Lactoylglutathione lyase (LOC100280481), Zea mays [C0PMQ1]

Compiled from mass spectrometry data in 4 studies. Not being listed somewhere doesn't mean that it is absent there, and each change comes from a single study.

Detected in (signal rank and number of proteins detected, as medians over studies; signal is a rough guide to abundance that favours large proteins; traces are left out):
- root | no. 850 of 5200 (1 study)
- leaf | no. 630 of 1600 (2 studies, 310 to 960)
- leaf (Zea mays with Bipolaris maydis) | no. 420 of 680 (1 study)

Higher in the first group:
- PEG osmotic stress vs control in tolerant line, in leaves of popcorn maize seedlings of the osmotic-tolerant inbred line 1824-2: 1.9x (n=3)